## Chaetomium thermophilum CTHT_0057740 (ATP synthase subunit gamma)

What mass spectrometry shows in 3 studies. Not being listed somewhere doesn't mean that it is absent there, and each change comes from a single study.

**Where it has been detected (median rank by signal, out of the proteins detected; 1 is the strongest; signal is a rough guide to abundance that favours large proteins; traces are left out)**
- cultured cells [rank 230 of 5000 (1 study)]
- mycelium [rank 300 of 3700 (1 study)]

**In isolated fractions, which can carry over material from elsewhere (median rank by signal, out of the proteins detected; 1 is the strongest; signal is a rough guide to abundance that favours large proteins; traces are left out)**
- cultured cells, high-molecular-weight SEC fractions [rank 770 of 3000 (1 study)]